## Sus scrofa Protein NDRG2 (NDRG2) [A0A480ZBJ4]

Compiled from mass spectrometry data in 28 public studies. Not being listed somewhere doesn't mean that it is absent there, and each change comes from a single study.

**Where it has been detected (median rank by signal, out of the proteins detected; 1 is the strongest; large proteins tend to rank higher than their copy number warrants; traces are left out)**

- liver  rank 140 of 3700 (2 studies, 68 to 200)
- cerebral cortex  rank 220 of 4600 (1 study)
- longissimus dorsi muscle  rank 250 of 5100 (1 study)
- left atrium  rank 410 of 5200 (1 study)
- caudate nucleus  rank 400 of 5100 (1 study)
- left ventricle  rank 420 of 5000 (1 study)
- right ventricle  rank 480 of 5000 (1 study)
- lung  rank 460 of 4600 (1 study)
- right atrium  rank 500 of 5200 (1 study)
- skeletal muscle  rank 350 of 1900 (2 studies, 280 to 410)
- pancreas  rank 670 of 6500 (2 studies, 620 to 720)
- heart  rank 450 of 2400 (1 study)
- heart left ventricle  rank 340 of 1300 (1 study)
- pancreatic ductal organoids  rank 900 of 8300 (1 study)
- heart  rank 470 of 1400 (1 study)
- vocal fold  rank 540 of 1600 (1 study)
- fermented sausage (Sus scrofa with Lactococcus lactis)  rank 620 of 1900 (1 study)
- pituitary gland  rank 1300 of 6400 (1 study)
- kidney  rank 980 of 3300 (1 study)
- skeletal muscle  rank 480 of 780 (1 study)
- lung  rank 1200 of 4200 (2 studies)
- lung lower lobe  rank 1400 of 3200 (1 study)
- granulosa cells  rank 1500 of 3700 (2 studies, 1100 to 1800)
- endometrium  rank 1800 of 5100 (1 study)
- stomach pylorus  rank 1400 of 3000 (1 study)
- airway leukocytes  rank 1300 of 2400 (1 study)
- lung upper lobe  rank 1400 of 2900 (1 study)
- duodenum  rank 1900 of 3500 (1 study)
- anterior pituitary cells  rank 3500 of 6400 (1 study)

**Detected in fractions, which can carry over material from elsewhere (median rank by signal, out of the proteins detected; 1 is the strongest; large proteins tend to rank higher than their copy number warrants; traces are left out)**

- liver, cytosol  rank 120 of 1300 (1 study)

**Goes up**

- 240 days vs 60 days of age [backfat of Ningxiang barrow pigs]: 1.3-fold (n=3)